== thrC (Threonine synthase) in Helicobacter pylori [Q9ZMX5] ==

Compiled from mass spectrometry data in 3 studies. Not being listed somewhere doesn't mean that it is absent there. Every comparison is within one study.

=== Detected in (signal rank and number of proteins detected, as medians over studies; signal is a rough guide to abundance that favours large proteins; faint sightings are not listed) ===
  cultured cells [rank 390 of 1100 (3 studies, 230 to 810)]

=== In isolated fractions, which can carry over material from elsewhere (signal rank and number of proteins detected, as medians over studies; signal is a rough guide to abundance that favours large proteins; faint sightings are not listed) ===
  cultured cells, shaving supernatant [rank 170 of 800 (1 study)]

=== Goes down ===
  trypsin shaving vs no trypsin, 10 min, unfixed cells [shaving supernatant of live Helicobacter pylori strain J99 cells]: 2.3x (n=4)
  trypsin shaving vs no trypsin, 20 min, unfixed cells [shaving supernatant of live Helicobacter pylori strain J99 cells]: 2.5x (n=4)
  trypsin shaving vs no trypsin, 30 min, unfixed cells [shaving supernatant of live Helicobacter pylori strain J99 cells]: 2.3x (n=4)